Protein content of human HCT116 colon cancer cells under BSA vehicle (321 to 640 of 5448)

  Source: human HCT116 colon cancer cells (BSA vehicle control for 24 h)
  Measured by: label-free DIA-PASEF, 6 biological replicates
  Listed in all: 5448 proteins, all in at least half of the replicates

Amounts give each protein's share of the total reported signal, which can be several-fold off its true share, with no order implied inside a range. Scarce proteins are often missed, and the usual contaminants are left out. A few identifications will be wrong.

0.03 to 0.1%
gene	protein_name
ABCB6	ATP-binding cassette sub-family B member 6
ABT1	Activator of basal transcription 1
ACTR2	Actin-related protein 2
AFG2A	ATPase family gene 2 protein homolog A
AHSA1	Activator of 90 kDa heat shock protein ATPase homolog 1
AKAP12	A-kinase anchor protein 12
ALDH1A3	Retinaldehyde dehydrogenase 3
ALYREF	THO complex subunit 4
ANKFY1	Rabankyrin-5
AP2A1	AP-2 complex subunit alpha-1
APEH	Acylamino-acid-releasing enzyme
APEX1	DNA repair nuclease/redox regulator APEX1
API5	Apoptosis inhibitor 5
APRT	Adenine phosphoribosyltransferase
ARF4	ADP-ribosylation factor 4
ARHGAP18	Rho GTPase-activating protein 18
ARPC4	Actin-related protein 2/3 complex subunit 4
ASPH	Aspartyl/asparaginyl beta-hydroxylase
ATAD3A	ATPase family AAA domain-containing protein 3A
ATIC	Bifunctional purine biosynthesis protein ATIC
ATP1B3	Sodium/potassium-transporting ATPase subunit beta-3
ATP5F1C	ATP synthase F(1) complex subunit gamma, mitochondrial
ATP5ME	ATP synthase F(0) complex subunit e, mitochondrial
ATP5MG	ATP synthase F(0) complex subunit g, mitochondrial
ATP5PB	ATP synthase peripheral stalk subunit b, mitochondrial
BUB3	Mitotic checkpoint protein BUB3
BZW1	eIF5-mimic protein 2
BZW2	eIF5-mimic protein 1
CACUL1	CDK2-associated and cullin domain-containing protein 1
CAPN2	Calpain-2 catalytic subunit
CAPNS1	Calpain small subunit 1
CAPRIN1	Caprin-1
CAPZB	F-actin-capping protein subunit beta
CD2BP2	CD2 antigen cytoplasmic tail-binding protein 2
CD44	CD44 antigen
CD9	CD9 antigen
CDC37	Hsp90 co-chaperone Cdc37
CHORDC1	Cysteine and histidine-rich domain-containing protein 1
CLPP	ATP-dependent Clp protease proteolytic subunit, mitochondrial
COPA	Coatomer subunit alpha
COPG1	Coatomer subunit gamma-1
COTL1	Coactosin-like protein
COX6C	Cytochrome c oxidase subunit 6C
CPNE3	Copine-3
CS	Citrate synthase, mitochondrial
CTBP2	C-terminal-binding protein 2
CYB5B	Cytochrome b5 type B
CYB5R3	NADH-cytochrome b5 reductase 3
CYC1	Cytochrome c1, heme protein, mitochondrial
CYRIB	CYFIP-related Rac1 interactor B
DAD1	Dolichyl-diphosphooligosaccharide--protein glycosyltransferase subunit DAD1
DARS1	Aspartate--tRNA ligase, cytoplasmic
DDB1	DNA damage-binding protein 1
DDX3X	ATP-dependent RNA helicase DDX3X
DDX6	Probable ATP-dependent RNA helicase DDX6
DHX15	ATP-dependent RNA helicase DHX15
DLST	Dihydrolipoyllysine-residue succinyltransferase component of 2-oxoglutarate dehydrogenase complex, mitochondrial
DNAJA1	DnaJ homolog subfamily A member 1
DRG1	Developmentally-regulated GTP-binding protein 1
DSG2	Desmoglein-2
DSTN	Destrin
EFL1	Elongation factor-like GTPase 1
EIF2S1	Eukaryotic translation initiation factor 2 subunit 1
EIF2S2	Eukaryotic translation initiation factor 2 subunit 2
EIF3D	Eukaryotic translation initiation factor 3 subunit D
EIF3E	Eukaryotic translation initiation factor 3 subunit E
EIF3F	Eukaryotic translation initiation factor 3 subunit F
EIF3H	Eukaryotic translation initiation factor 3 subunit H
EIF3I	Eukaryotic translation initiation factor 3 subunit I
EIF3L	Eukaryotic translation initiation factor 3 subunit L
EIF4G1	Eukaryotic translation initiation factor 4 gamma 1
EIF5	Eukaryotic translation initiation factor 5
EPCAM	Epithelial cell adhesion molecule
EPHA2	Ephrin type-A receptor 2
EPRS1	Bifunctional glutamate/proline--tRNA ligase
ERP29	Endoplasmic reticulum resident protein 29
ETF1	Eukaryotic peptide chain release factor subunit 1
ETFA	Electron transfer flavoprotein subunit alpha, mitochondrial
FAM114A2	Protein FAM114A2
FAM133B/FAM133A	Protein FAM133B
FARSA	Phenylalanine--tRNA ligase alpha subunit
FARSB	Phenylalanine--tRNA ligase beta subunit
FKBP3	Peptidyl-prolyl cis-trans isomerase FKBP3
FKBP4	Peptidyl-prolyl cis-trans isomerase FKBP4
GANAB	Neutral alpha-glucosidase AB
GARS1	Glycine--tRNA ligase
GART	Trifunctional purine biosynthetic protein adenosine-3
GDI2	Rab GDP dissociation inhibitor beta
GMPS	GMP synthase [glutamine-hydrolyzing]
GNB1/GNB2	Guanine nucleotide-binding protein G(I)/G(S)/G(T) subunit beta-1
GNS	N-acetylglucosamine-6-sulfatase
GOT1	Aspartate aminotransferase, cytoplasmic
GOT2	Aspartate aminotransferase, mitochondrial
GTF2I	General transcription factor II-I
GTPBP10	GTP-binding protein 10
HARS1	Histidine--tRNA ligase, cytoplasmic
HDAC1	Histone deacetylase 1
HDGF	Hepatoma-derived growth factor
HMGB2	High mobility group protein B2
HMGB3	High mobility group protein B3
HNRNPA0	Heterogeneous nuclear ribonucleoprotein A0
HNRNPDL	Heterogeneous nuclear ribonucleoprotein D-like
HNRNPF	Heterogeneous nuclear ribonucleoprotein F
HNRNPL	Heterogeneous nuclear ribonucleoprotein L
HP1BP3	Heterochromatin protein 1-binding protein 3
HSPH1	Heat shock protein 105 kDa
HYOU1	Hypoxia up-regulated protein 1
IARS1	Isoleucine--tRNA ligase, cytoplasmic
IDH1	Isocitrate dehydrogenase [NADP] cytoplasmic
ILF2	Interleukin enhancer-binding factor 2
ILF3	Interleukin enhancer-binding factor 3
ILK	Scaffold protein ILK
ILKAP	Integrin-linked kinase-associated serine/threonine phosphatase 2C
IPO5	Importin-5
IQGAP1	Ras GTPase-activating-like protein IQGAP1
ITGB1	Integrin beta-1
JUP	Junction plakoglobin
KARS1	Lysine--tRNA ligase
LAMP1	Lysosome-associated membrane glycoprotein 1
LMNB1	Lamin-B1
LMNB2	Lamin-B2
LTA4H	Leukotriene A-4 hydrolase
MAP4	Microtubule-associated protein 4
MAPRE1	Microtubule-associated protein RP/EB family member 1
MAT2A	S-adenosylmethionine synthase isoform type-2
MCM2	DNA replication licensing factor MCM2
MCM4	DNA replication licensing factor MCM4
MCM5	DNA replication licensing factor MCM5
MCM7	DNA replication licensing factor MCM7
MCTS1	Malignant T-cell-amplified sequence 1
MET	Hepatocyte growth factor receptor
MKI67	Proliferation marker protein Ki-67
MRPS7	Small ribosomal subunit protein uS7m
MTFP1	Mitochondrial fission process protein 1
MTHFD1	C-1-tetrahydrofolate synthase, cytoplasmic
MYL9	Myosin regulatory light polypeptide 9
NAA15	N-alpha-acetyltransferase 15, NatA auxiliary subunit
NASP	Nuclear autoantigenic sperm protein
NCAPD2	Condensin complex subunit 1
NDUFA10	NADH dehydrogenase [ubiquinone] 1 alpha subcomplex subunit 10, mitochondrial
NDUFV1	NADH dehydrogenase [ubiquinone] flavoprotein 1, mitochondrial
NUDC	Nuclear migration protein nudC
NUTF2	Nuclear transport factor 2
OAT	Ornithine aminotransferase, mitochondrial
OCIAD2	OCIA domain-containing protein 2
PAFAH1B2	Platelet-activating factor acetylhydrolase IB subunit alpha2
PAFAH1B3	Platelet-activating factor acetylhydrolase IB subunit alpha1
PARN	Poly(A)-specific ribonuclease PARN
PCBD1	Pterin-4-alpha-carbinolamine dehydratase
PDCD6IP	Programmed cell death 6-interacting protein
PDIA6	Protein disulfide-isomerase A6
PDS5A	Sister chromatid cohesion protein PDS5 homolog A
PEBP1	Phosphatidylethanolamine-binding protein 1
PFKP	ATP-dependent 6-phosphofructokinase, platelet type
PNO1	RNA-binding protein PNO1
POLE	DNA polymerase epsilon catalytic subunit A
PPA2	Inorganic pyrophosphatase 2, mitochondrial
PPP1CA	Serine/threonine-protein phosphatase PP1-alpha catalytic subunit
PPP2CB	Serine/threonine-protein phosphatase 2A catalytic subunit beta isoform
PREP	Prolyl endopeptidase
PRKCSH	Glucosidase 2 subunit beta
PRKDC	DNA-dependent protein kinase catalytic subunit
PRMT1	Protein arginine N-methyltransferase 1
PSMA3	Proteasome subunit alpha type-3
PSMA4	Proteasome subunit alpha type-4
PSMA5	Proteasome subunit alpha type-5
PSMA6	Proteasome subunit alpha type-6
PSMB1	Proteasome subunit beta type-1
PSMB3	Proteasome subunit beta type-3
PSMC2	26S proteasome regulatory subunit 7
PSMC3	26S proteasome regulatory subunit 6A
PSMC5	26S proteasome regulatory subunit 8
PSMD11	26S proteasome non-ATPase regulatory subunit 11
PSMD12	26S proteasome non-ATPase regulatory subunit 12
PSMD13	26S proteasome non-ATPase regulatory subunit 13
PSMD2	26S proteasome non-ATPase regulatory subunit 2
PSMD6	26S proteasome non-ATPase regulatory subunit 6
PSMD8	26S proteasome non-ATPase regulatory subunit 8
PSME3	Proteasome activator complex subunit 3
PTMS	Parathymosin
PTPN6	Tyrosine-protein phosphatase non-receptor type 6
PYCR1	Pyrroline-5-carboxylate reductase 1, mitochondrial
RAB1A	Ras-related protein Rab-1A
RAB5C	Ras-related protein Rab-5C
RAC1	Ras-related C3 botulinum toxin substrate 1
RAD23B	UV excision repair protein RAD23 homolog B
RANBP2	E3 SUMO-protein ligase RanBP2
RBP7	Retinoid-binding protein 7
RCC2	Protein RCC2
RECQL	ATP-dependent DNA helicase Q1
RHOA	Transforming protein RhoA
RPL10	Large ribosomal subunit protein uL16
RPL28	Large ribosomal subunit protein eL28
RPL30	Large ribosomal subunit protein eL30
RPN1	Dolichyl-diphosphooligosaccharide--protein glycosyltransferase subunit 1
RPN2	Dolichyl-diphosphooligosaccharide--protein glycosyltransferase subunit 2
RPS15	Small ribosomal subunit protein uS19
RPS17	Small ribosomal subunit protein eS17
RPS23	Small ribosomal subunit protein uS12
RPS28	Small ribosomal subunit protein eS28
RPS5	Small ribosomal subunit protein uS7
RRM2	Ribonucleoside-diphosphate reductase subunit M2
RTN4	Reticulon-4
RUVBL2	RuvB-like 2
SARNP	SAP domain-containing ribonucleoprotein
SARS1	Serine--tRNA ligase, cytoplasmic
SEC11A	Signal peptidase complex catalytic subunit SEC11A
SEPTIN11	Septin-11
SEPTIN9	Septin-9
SERPINH1	Serpin H1
SF3B3	Splicing factor 3B subunit 3
SFN	14-3-3 protein sigma
SLC3A2	Amino acid transporter heavy chain SLC3A2
SLC7A5	Large neutral amino acids transporter small subunit 1
SMARCA4	SWI/SNF-related matrix-associated actin-dependent regulator of chromatin subfamily A member 4
SND1	Staphylococcal nuclease domain-containing protein 1
SNRNP70	U1 small nuclear ribonucleoprotein 70 kDa
SNRPB2	U2 small nuclear ribonucleoprotein B''
SNRPD1	Small nuclear ribonucleoprotein Sm D1
SNRPD2	Small nuclear ribonucleoprotein Sm D2
SORD	Sorbitol dehydrogenase
SRM	Spermidine synthase
SRSF7	Serine/arginine-rich splicing factor 7
SSB	Lupus La protein
SSR1	Translocon-associated protein subunit alpha
SSR4	Translocon-associated protein subunit delta
SSRP1	FACT complex subunit SSRP1
STT3A	Dolichyl-diphosphooligosaccharide--protein glycosyltransferase subunit STT3A
SUB1	Activated RNA polymerase II transcriptional coactivator p15
TAPBP	Tapasin
TARS1	Threonine--tRNA ligase 1, cytoplasmic
TMED10	Transmembrane emp24 domain-containing protein 10
TMEM33	Transmembrane protein 33
TMPO	Lamina-associated polypeptide 2, isoform alpha
TOP1	DNA topoisomerase 1
TPD52L2	Tumor protein D54
TPM2	Tropomyosin beta chain
TSG101	Tumor susceptibility gene 101 protein
TXNL1	Thioredoxin-like protein 1
U2AF1	Splicing factor U2AF 35 kDa subunit
UBA6	Ubiquitin-like modifier-activating enzyme 6
UBE2I	SUMO-conjugating enzyme UBC9
UBE2N	Ubiquitin-conjugating enzyme E2 N
UBE2V2	Ubiquitin-conjugating enzyme E2 variant 2
USP5	Ubiquitin carboxyl-terminal hydrolase 5
VARS1	Valine--tRNA ligase
VAT1	Synaptic vesicle membrane protein VAT-1 homolog
VCL	Vinculin
VCP	Transitional endoplasmic reticulum ATPase
VDAC3	Non-selective voltage-gated ion channel VDAC3
WDR1	WD repeat-containing protein 1
WDR46	WD repeat-containing protein 46
WDR77	Methylosome protein WDR77
YARS1	Tyrosine--tRNA ligase, cytoplasmic
YES1	Tyrosine-protein kinase Yes
YME1L1	ATP-dependent zinc metalloprotease YME1L1
YWHAQ	14-3-3 protein theta

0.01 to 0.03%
gene	protein_name
ACADVL	Very long-chain specific acyl-CoA dehydrogenase, mitochondrial
ALDH18A1	Delta-1-pyrroline-5-carboxylate synthase
CAND1	Cullin-associated NEDD8-dissociated protein 1
CDK1	Cyclin-dependent kinase 1
CNDP2	Cytosolic non-specific dipeptidase
CORO1C	Coronin-1C
COX7A2	Cytochrome c oxidase subunit 7A2, mitochondrial
DDX17	Probable ATP-dependent RNA helicase DDX17
DNAJA2	DnaJ homolog subfamily A member 2
DNAJC11	DnaJ homolog subfamily C member 11
DYNC1H1	Cytoplasmic dynein 1 heavy chain 1
EFTUD2	116 kDa U5 small nuclear ribonucleoprotein component
EIF2S3	Eukaryotic translation initiation factor 2 subunit 3
EIF4E	Eukaryotic translation initiation factor 4E
EIF4G2	Eukaryotic translation initiation factor 4 gamma 2
ESD	S-formylglutathione hydrolase
ETFB	Electron transfer flavoprotein subunit beta
G6PD	Glucose-6-phosphate 1-dehydrogenase
GCLM	Glutamate--cysteine ligase regulatory subunit
GET3	ATPase GET3
GLOD4	Glyoxalase domain-containing protein 4
GSR	Glutathione reductase, mitochondrial
H1-0	Histone H1.0
ISYNA1	Inositol-3-phosphate synthase 1
KHSRP	Far upstream element-binding protein 2
LRRC40	Leucine-rich repeat-containing protein 40
PLIN3	Perilipin-3
POLR1C	DNA-directed RNA polymerases I and III subunit RPAC1
PPAT	Amidophosphoribosyltransferase
PPID	Peptidyl-prolyl cis-trans isomerase D
PPM1G	Protein phosphatase 1G
PRMT5	Protein arginine N-methyltransferase 5
PRPF4	U4/U6 small nuclear ribonucleoprotein Prp4
PRPF8	Pre-mRNA-processing-splicing factor 8
PSAP	Prosaposin
PSMB2	Proteasome subunit beta type-2
PSMB7	Proteasome subunit beta type-7
PSMD1	26S proteasome non-ATPase regulatory subunit 1
PSMD3	26S proteasome non-ATPase regulatory subunit 3
PUF60	Poly(U)-binding-splicing factor PUF60
QARS1	Glutamine--tRNA ligase
RAB21	Ras-related protein Rab-21
RANGAP1	Ran GTPase-activating protein 1
RARS1	Arginine--tRNA ligase, cytoplasmic
REEP6	Receptor expression-enhancing protein 6
RNH1	Ribonuclease inhibitor
RNPEP	Aminopeptidase B
S100A11	Protein S100-A11
SH2D4A	SH2 domain-containing protein 4A
SKP1	S-phase kinase-associated protein 1
SLC16A3	Monocarboxylate transporter 4
SLC1A5	Neutral amino acid transporter B(0)
SMARCA5	SWI/SNF-related matrix-associated actin-dependent regulator of chromatin subfamily A member 5
SNRNP200	U5 small nuclear ribonucleoprotein 200 kDa helicase
SRPK1	SRSF protein kinase 1
STMN1	Stathmin
STOML2	Stomatin-like protein 2, mitochondrial
STRAP	Serine-threonine kinase receptor-associated protein
SUGP1	SURP and G-patch domain-containing protein 1
SUPT16H	FACT complex subunit SPT16
TES	Testin
TMED9	Transmembrane emp24 domain-containing protein 9
VPS4B	Vacuolar protein sorting-associated protein 4B